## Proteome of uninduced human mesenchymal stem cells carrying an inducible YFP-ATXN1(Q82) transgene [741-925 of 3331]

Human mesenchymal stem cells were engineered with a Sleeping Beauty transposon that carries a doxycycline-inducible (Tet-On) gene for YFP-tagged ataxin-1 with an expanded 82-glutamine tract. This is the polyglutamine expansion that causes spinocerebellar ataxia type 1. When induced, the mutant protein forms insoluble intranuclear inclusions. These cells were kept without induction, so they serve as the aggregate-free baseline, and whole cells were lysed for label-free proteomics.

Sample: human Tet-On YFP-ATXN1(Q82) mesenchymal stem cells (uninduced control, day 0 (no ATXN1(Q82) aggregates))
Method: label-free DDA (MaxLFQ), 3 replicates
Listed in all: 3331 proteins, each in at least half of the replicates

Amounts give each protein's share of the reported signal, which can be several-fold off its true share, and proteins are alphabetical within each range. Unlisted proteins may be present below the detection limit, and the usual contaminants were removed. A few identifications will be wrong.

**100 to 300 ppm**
{"gene": "ACAA2", "protein_id": "P42765", "protein": "3-ketoacyl-CoA thiolase, mitochondrial"}
{"gene": "ACBD3", "protein_id": "Q9H3P7", "protein": "Golgi resident protein GCP60"}
{"gene": "AIMP1", "protein_id": "Q12904", "protein": "Aminoacyl tRNA synthase complex-interacting multifunctional protein 1"}
{"gene": "AK2", "protein_id": "P54819", "protein": "Adenylate kinase 2, mitochondrial"}
{"gene": "AK3", "protein_id": "Q9UIJ7", "protein": "GTP:AMP phosphotransferase AK3, mitochondrial"}
{"gene": "ALDH9A1", "protein_id": "P49189", "protein": "4-trimethylaminobutyraldehyde dehydrogenase"}
{"gene": "ANXA7", "protein_id": "P20073", "protein": "Annexin A7"}
{"gene": "AP1B1", "protein_id": "Q10567", "protein": "AP-1 complex subunit beta-1"}
{"gene": "AP1G1", "protein_id": "O43747", "protein": "AP-1 complex subunit gamma-1"}
{"gene": "AP2M1", "protein_id": "Q96CW1", "protein": "AP-2 complex subunit mu"}
{"gene": "AP3B1", "protein_id": "O00203", "protein": "AP-3 complex subunit beta-1"}
{"gene": "ARL1", "protein_id": "P40616", "protein": "ADP-ribosylation factor-like protein 1"}
{"gene": "ARPC1B", "protein_id": "O15143", "protein": "Actin-related protein 2/3 complex subunit 1B"}
{"gene": "ASAH1", "protein_id": "Q13510", "protein": "Acid ceramidase"}
{"gene": "ATOX1", "protein_id": "O00244", "protein": "Copper transport protein ATOX1"}
{"gene": "ATP1B3", "protein_id": "P54709", "protein": "Sodium/potassium-transporting ATPase subunit beta-3"}
{"gene": "ATP2B1", "protein_id": "P20020", "protein": "Plasma membrane calcium-transporting ATPase 1"}
{"gene": "ATP6V0D1", "protein_id": "P61421", "protein": "V-type proton ATPase subunit d 1"}
{"gene": "BAG2", "protein_id": "O95816", "protein": "BAG family molecular chaperone regulator 2"}
{"gene": "BAX", "protein_id": "Q07812", "protein": "Apoptosis regulator BAX"}
{"gene": "BOLA2", "protein_id": "Q9H3K6", "protein": "BolA-like protein 2"}
{"gene": "BTF3", "protein_id": "P20290", "protein": "Transcription factor BTF3"}
{"gene": "CAD", "protein_id": "P27708", "protein": "Multifunctional protein CAD"}
{"gene": "CAMK2D", "protein_id": "Q13557", "protein": "Calcium/calmodulin-dependent protein kinase type II subunit delta"}
{"gene": "CAPRIN1", "protein_id": "Q14444", "protein": "Caprin-1"}
{"gene": "CAVIN3", "protein_id": "Q969G5", "protein": "Caveolae-associated protein 3"}
{"gene": "CDV3", "protein_id": "Q9UKY7", "protein": "Protein CDV3 homolog"}
{"gene": "CFL2", "protein_id": "Q9Y281", "protein": "Cofilin-2"}
{"gene": "COL6A2", "protein_id": "P12110", "protein": "Collagen alpha-2(VI) chain"}
{"gene": "COPS4", "protein_id": "Q9BT78", "protein": "COP9 signalosome complex subunit 4"}
{"gene": "CORO1B", "protein_id": "Q9BR76", "protein": "Coronin-1B"}
{"gene": "COX5B", "protein_id": "P10606", "protein": "Cytochrome c oxidase subunit 5B, mitochondrial"}
{"gene": "COX6B1", "protein_id": "P14854", "protein": "Cytochrome c oxidase subunit 6B1"}
{"gene": "CTNND1", "protein_id": "O60716", "protein": "Catenin delta-1"}
{"gene": "CTSZ", "protein_id": "Q9UBR2", "protein": "Cathepsin Z"}
{"gene": "CUTA", "protein_id": "O60888", "protein": "Protein CutA"}
{"gene": "CYB5R1", "protein_id": "Q9UHQ9", "protein": "NADH-cytochrome b5 reductase 1"}
{"gene": "CYFIP1", "protein_id": "Q7L576", "protein": "Cytoplasmic FMR1-interacting protein 1"}
{"gene": "DAB2", "protein_id": "P98082", "protein": "Disabled homolog 2"}
{"gene": "DBNL", "protein_id": "Q9UJU6", "protein": "Drebrin-like protein"}
{"gene": "DDT/DDTL", "protein_id": "P30046", "protein": "D-dopachrome decarboxylase"}
{"gene": "DDX21", "protein_id": "Q9NR30", "protein": "Nucleolar RNA helicase 2"}
{"gene": "DDX6", "protein_id": "P26196", "protein": "Probable ATP-dependent RNA helicase DDX6"}
{"gene": "DECR1", "protein_id": "Q16698", "protein": "2,4-dienoyl-CoA reductase [(3E)-enoyl-CoA-producing], mitochondrial"}
{"gene": "DHX15", "protein_id": "O43143", "protein": "ATP-dependent RNA helicase DHX15"}
{"gene": "DLST", "protein_id": "P36957", "protein": "Dihydrolipoyllysine-residue succinyltransferase component of 2-oxoglutarate dehydrogenase complex, mitochondrial"}
{"gene": "DNAJB11", "protein_id": "Q9UBS4", "protein": "DnaJ homolog subfamily B member 11"}
{"gene": "DNAJB4", "protein_id": "Q9UDY4", "protein": "DnaJ homolog subfamily B member 4"}
{"gene": "DNM2", "protein_id": "P50570", "protein": "Dynamin-2"}
{"gene": "DPP3", "protein_id": "Q9NY33", "protein": "Dipeptidyl peptidase 3"}
{"gene": "DYNLL1", "protein_id": "P63167", "protein": "Dynein light chain 1, cytoplasmic"}
{"gene": "EIF3G", "protein_id": "O75821", "protein": "Eukaryotic translation initiation factor 3 subunit G"}
{"gene": "EIF3H", "protein_id": "O15372", "protein": "Eukaryotic translation initiation factor 3 subunit H"}
{"gene": "EIF3K", "protein_id": "Q9UBQ5", "protein": "Eukaryotic translation initiation factor 3 subunit K"}
{"gene": "EIF4A2", "protein_id": "Q14240", "protein": "Eukaryotic initiation factor 4A-II"}
{"gene": "EIF4G2", "protein_id": "P78344", "protein": "Eukaryotic translation initiation factor 4 gamma 2"}
{"gene": "EIF4H", "protein_id": "Q15056", "protein": "Eukaryotic translation initiation factor 4H"}
{"gene": "EIF5B", "protein_id": "O60841", "protein": "Eukaryotic translation initiation factor 5B"}
{"gene": "EIF6", "protein_id": "P56537", "protein": "Eukaryotic translation initiation factor 6"}
{"gene": "EMD", "protein_id": "P50402", "protein": "Emerin"}
{"gene": "ENAH", "protein_id": "Q8N8S7", "protein": "Protein enabled homolog"}
{"gene": "FABP5", "protein_id": "Q01469", "protein": "Fatty acid-binding protein 5"}
{"gene": "FAM120A", "protein_id": "Q9NZB2", "protein": "Constitutive coactivator of PPAR-gamma-like protein 1"}
{"gene": "FARSA", "protein_id": "Q9Y285", "protein": "Phenylalanine--tRNA ligase alpha subunit"}
{"gene": "FARSB", "protein_id": "Q9NSD9", "protein": "Phenylalanine--tRNA ligase beta subunit"}
{"gene": "FBL", "protein_id": "P22087", "protein": "rRNA 2'-O-methyltransferase fibrillarin"}
{"gene": "FBLIM1", "protein_id": "Q8WUP2", "protein": "Filamin-binding LIM protein 1"}
{"gene": "FHL1", "protein_id": "Q13642", "protein": "Four and a half LIM domains protein 1"}
{"gene": "FLII", "protein_id": "Q13045", "protein": "Protein flightless-1 homolog"}
{"gene": "FNDC3B", "protein_id": "Q53EP0", "protein": "Fibronectin type III domain-containing protein 3B"}
{"gene": "FUBP1", "protein_id": "Q96AE4", "protein": "Far upstream element-binding protein 1"}
{"gene": "FXR1", "protein_id": "P51114", "protein": "RNA-binding protein FXR1"}
{"gene": "G3BP2", "protein_id": "Q9UN86", "protein": "Ras GTPase-activating protein-binding protein 2"}
{"gene": "GBF1", "protein_id": "Q92538", "protein": "Golgi-specific brefeldin A-resistance guanine nucleotide exchange factor 1"}
{"gene": "GLO1", "protein_id": "Q04760", "protein": "Lactoylglutathione lyase"}
{"gene": "GLRX", "protein_id": "P35754", "protein": "Glutaredoxin-1"}
{"gene": "GLRX3", "protein_id": "O76003", "protein": "Glutaredoxin-3"}
{"gene": "GNG12", "protein_id": "Q9UBI6", "protein": "Guanine nucleotide-binding protein G(I)/G(S)/G(O) subunit gamma-12"}
{"gene": "GOT1", "protein_id": "P17174", "protein": "Aspartate aminotransferase, cytoplasmic"}
{"gene": "GPX8", "protein_id": "Q8TED1", "protein": "Probable glutathione peroxidase 8"}
{"gene": "GRHPR", "protein_id": "Q9UBQ7", "protein": "Glyoxylate reductase/hydroxypyruvate reductase"}
{"gene": "GSS", "protein_id": "P48637", "protein": "Glutathione synthetase"}
{"gene": "H1-5", "protein_id": "P16401", "protein": "Histone H1.5"}
{"gene": "HERC4", "protein_id": "Q5GLZ8", "protein": "Probable E3 ubiquitin-protein ligase HERC4"}
{"gene": "HNRNPH3", "protein_id": "P31942", "protein": "Heterogeneous nuclear ribonucleoprotein H3"}
{"gene": "HNRNPR", "protein_id": "O43390", "protein": "Heterogeneous nuclear ribonucleoprotein R"}
{"gene": "HNRNPUL2", "protein_id": "Q1KMD3", "protein": "Heterogeneous nuclear ribonucleoprotein U-like protein 2"}
{"gene": "IGF2BP2", "protein_id": "Q9Y6M1", "protein": "Insulin-like growth factor 2 mRNA-binding protein 2"}
{"gene": "KPNA4", "protein_id": "O00629", "protein": "Importin subunit alpha-3"}
{"gene": "LAMB1", "protein_id": "P07942", "protein": "Laminin subunit beta-1"}
{"gene": "LAMC1", "protein_id": "P11047", "protein": "Laminin subunit gamma-1"}
{"gene": "LETM1", "protein_id": "O95202", "protein": "Mitochondrial proton/calcium exchanger protein"}
{"gene": "LGALS3", "protein_id": "P17931", "protein": "Galectin-3"}
{"gene": "LONP1", "protein_id": "P36776", "protein": "Lon protease homolog, mitochondrial"}
{"gene": "LOX", "protein_id": "P28300", "protein": "Protein-lysine 6-oxidase"}
{"gene": "MAT2A", "protein_id": "P31153", "protein": "S-adenosylmethionine synthase isoform type-2"}
{"gene": "MCFD2", "protein_id": "Q8NI22", "protein": "Multiple coagulation factor deficiency protein 2"}
{"gene": "MLEC", "protein_id": "Q14165", "protein": "Malectin"}
{"gene": "MMP14", "protein_id": "P50281", "protein": "Matrix metalloproteinase-14"}
{"gene": "MPRIP", "protein_id": "Q6WCQ1", "protein": "Myosin phosphatase Rho-interacting protein"}
{"gene": "MT-CO2", "protein_id": "P00403", "protein": "Cytochrome c oxidase subunit 2"}
{"gene": "MTDH", "protein_id": "Q86UE4", "protein": "Protein LYRIC"}
{"gene": "MYADM", "protein_id": "Q96S97", "protein": "Myeloid-associated differentiation marker"}
{"gene": "MYO1B", "protein_id": "O43795", "protein": "Unconventional myosin-Ib"}
{"gene": "NCLN", "protein_id": "Q969V3", "protein": "BOS complex subunit NCLN"}
{"gene": "NEDD8", "protein_id": "Q15843", "protein": "Ubiquitin-like protein NEDD8"}
{"gene": "NES", "protein_id": "P48681", "protein": "Nestin"}
{"gene": "NNT", "protein_id": "Q13423", "protein": "NAD(P) transhydrogenase, mitochondrial"}
{"gene": "NSFL1C", "protein_id": "Q9UNZ2", "protein": "NSFL1 cofactor p47"}
{"gene": "OXSR1", "protein_id": "O95747", "protein": "Serine/threonine-protein kinase OSR1"}
{"gene": "P3H3", "protein_id": "Q8IVL6", "protein": "Prolyl 3-hydroxylase 3"}
{"gene": "PAICS", "protein_id": "P22234", "protein": "Bifunctional phosphoribosylaminoimidazole carboxylase/phosphoribosylaminoimidazole succinocarboxamide synthetase"}
{"gene": "PDIA5", "protein_id": "Q14554", "protein": "Protein disulfide-isomerase A5"}
{"gene": "PEPD", "protein_id": "P12955", "protein": "Xaa-Pro dipeptidase"}
{"gene": "PHPT1", "protein_id": "Q9NRX4", "protein": "14 kDa phosphohistidine phosphatase"}
{"gene": "PITRM1", "protein_id": "Q5JRX3", "protein": "Presequence protease, mitochondrial"}
{"gene": "PLAT", "protein_id": "P00750", "protein": "Tissue-type plasminogen activator"}
{"gene": "PON2", "protein_id": "Q15165", "protein": "Serum paraoxonase/arylesterase 2"}
{"gene": "PPP1CB", "protein_id": "P62140", "protein": "Serine/threonine-protein phosphatase PP1-beta catalytic subunit"}
{"gene": "PREP", "protein_id": "P48147", "protein": "Prolyl endopeptidase"}
{"gene": "PRKAR1A", "protein_id": "P10644", "protein": "cAMP-dependent protein kinase type I-alpha regulatory subunit"}
{"gene": "PRKAR2A", "protein_id": "P13861", "protein": "cAMP-dependent protein kinase type II-alpha regulatory subunit"}
{"gene": "PRPF8", "protein_id": "Q6P2Q9", "protein": "Pre-mRNA-processing-splicing factor 8"}
{"gene": "PSMA3", "protein_id": "P25788", "protein": "Proteasome subunit alpha type-3"}
{"gene": "PSMB3", "protein_id": "P49720", "protein": "Proteasome subunit beta type-3"}
{"gene": "PSMB6", "protein_id": "P28072", "protein": "Proteasome subunit beta type-6"}
{"gene": "PSMD12", "protein_id": "O00232", "protein": "26S proteasome non-ATPase regulatory subunit 12"}
{"gene": "PSMD5", "protein_id": "Q16401", "protein": "26S proteasome non-ATPase regulatory subunit 5"}
{"gene": "RAB10", "protein_id": "P61026", "protein": "Ras-related protein Rab-10"}
{"gene": "RAB23", "protein_id": "Q9ULC3", "protein": "Ras-related protein Rab-23"}
{"gene": "RAP1GDS1", "protein_id": "P52306", "protein": "Rap1 GTPase-GDP dissociation stimulator 1"}
{"gene": "RBM14", "protein_id": "Q96PK6", "protein": "RNA-binding protein 14"}
{"gene": "RCN2", "protein_id": "Q14257", "protein": "Reticulocalbin-2"}
{"gene": "RDX", "protein_id": "P35241", "protein": "Radixin"}
{"gene": "RECQL", "protein_id": "P46063", "protein": "ATP-dependent DNA helicase Q1"}
{"gene": "RPL37A", "protein_id": "P61513", "protein": "Large ribosomal subunit protein eL43"}
{"gene": "RPS15", "protein_id": "P62841", "protein": "Small ribosomal subunit protein uS19"}
{"gene": "RPS23", "protein_id": "P62266", "protein": "Small ribosomal subunit protein uS12"}
{"gene": "RPS27", "protein_id": "P42677", "protein": "Small ribosomal subunit protein eS27"}
{"gene": "RSU1", "protein_id": "Q15404", "protein": "Ras suppressor protein 1"}
{"gene": "RUVBL2", "protein_id": "Q9Y230", "protein": "RuvB-like 2"}
{"gene": "S100A16", "protein_id": "Q96FQ6", "protein": "Protein S100-A16"}
{"gene": "SBDS", "protein_id": "Q9Y3A5", "protein": "Ribosome maturation protein SBDS"}
{"gene": "SCFD1", "protein_id": "Q8WVM8", "protein": "Sec1 family domain-containing protein 1"}
{"gene": "SEC24C", "protein_id": "P53992", "protein": "Protein transport protein Sec24C"}
{"gene": "SLC16A3", "protein_id": "O15427", "protein": "Monocarboxylate transporter 4"}
{"gene": "SLC1A5", "protein_id": "Q15758", "protein": "Neutral amino acid transporter B(0)"}
{"gene": "SLC25A13", "protein_id": "Q9UJS0", "protein": "Electrogenic aspartate/glutamate antiporter SLC25A13, mitochondrial"}
{"gene": "SLC25A24", "protein_id": "Q6NUK1", "protein": "Mitochondrial adenyl nucleotide antiporter SLC25A24"}
{"gene": "SLC25A5", "protein_id": "P05141", "protein": "ADP/ATP translocase 2"}
{"gene": "SLMAP", "protein_id": "Q14BN4", "protein": "Sarcolemmal membrane-associated protein"}
{"gene": "SNRNP200", "protein_id": "O75643", "protein": "U5 small nuclear ribonucleoprotein 200 kDa helicase"}
{"gene": "SNRPD2", "protein_id": "P62316", "protein": "Small nuclear ribonucleoprotein Sm D2"}
{"gene": "SNRPD3", "protein_id": "P62318", "protein": "Small nuclear ribonucleoprotein Sm D3"}
{"gene": "SNX3", "protein_id": "O60493", "protein": "Sorting nexin-3"}
{"gene": "SRPRB", "protein_id": "Q9Y5M8", "protein": "Signal recognition particle receptor subunit beta"}
{"gene": "STT3B", "protein_id": "Q8TCJ2", "protein": "Dolichyl-diphosphooligosaccharide--protein glycosyltransferase subunit STT3B"}
{"gene": "STX12", "protein_id": "Q86Y82", "protein": "Syntaxin-12"}
{"gene": "STX8", "protein_id": "Q9UNK0", "protein": "Syntaxin-8"}
{"gene": "SUGT1", "protein_id": "Q9Y2Z0", "protein": "Protein SGT1 homolog"}
{"gene": "SUMO2", "protein_id": "P61956", "protein": "Small ubiquitin-related modifier 2"}
{"gene": "TCIRG1", "protein_id": "Q13488", "protein": "V-type proton ATPase 116 kDa subunit a 3"}
{"gene": "TES", "protein_id": "Q9UGI8", "protein": "Testin"}
{"gene": "TFG", "protein_id": "Q92734", "protein": "Protein TFG"}
{"gene": "TIMP3", "protein_id": "P35625", "protein": "Metalloproteinase inhibitor 3"}
{"gene": "TM9SF3", "protein_id": "Q9HD45", "protein": "Transmembrane 9 superfamily member 3"}
{"gene": "TMED2", "protein_id": "Q15363", "protein": "Transmembrane emp24 domain-containing protein 2"}
{"gene": "TMOD3", "protein_id": "Q9NYL9", "protein": "Tropomodulin-3"}
{"gene": "TMX3", "protein_id": "Q96JJ7", "protein": "Protein disulfide-isomerase TMX3"}
{"gene": "TNKS1BP1", "protein_id": "Q9C0C2", "protein": "182 kDa tankyrase-1-binding protein"}
{"gene": "TNS1", "protein_id": "Q9HBL0", "protein": "Tensin-1"}
{"gene": "TOM1", "protein_id": "O60784", "protein": "Target of Myb1 membrane trafficking protein"}
{"gene": "TPP2", "protein_id": "P29144", "protein": "Tripeptidyl-peptidase 2"}
{"gene": "TWF1", "protein_id": "Q12792", "protein": "Twinfilin-1"}
{"gene": "TXLNA", "protein_id": "P40222", "protein": "Alpha-taxilin"}
{"gene": "TXNDC17", "protein_id": "Q9BRA2", "protein": "Thioredoxin domain-containing protein 17"}
{"gene": "TXNL1", "protein_id": "O43396", "protein": "Thioredoxin-like protein 1"}
{"gene": "U2AF2", "protein_id": "P26368", "protein": "Splicing factor U2AF 65 kDa subunit"}
{"gene": "UBA6", "protein_id": "A0AVT1", "protein": "Ubiquitin-like modifier-activating enzyme 6"}
{"gene": "UBAP2L", "protein_id": "Q14157", "protein": "Ubiquitin-associated protein 2-like"}
{"gene": "UBQLN2", "protein_id": "Q9UHD9", "protein": "Ubiquilin-2"}
{"gene": "UPF1", "protein_id": "Q92900", "protein": "Regulator of nonsense transcripts 1"}
{"gene": "USP9X", "protein_id": "Q93008", "protein": "Ubiquitin carboxyl-terminal hydrolase 9X"}
{"gene": "VAPA", "protein_id": "Q9P0L0", "protein": "Vesicle-associated membrane protein-associated protein A"}
{"gene": "YKT6", "protein_id": "O15498", "protein": "Synaptobrevin homolog YKT6"}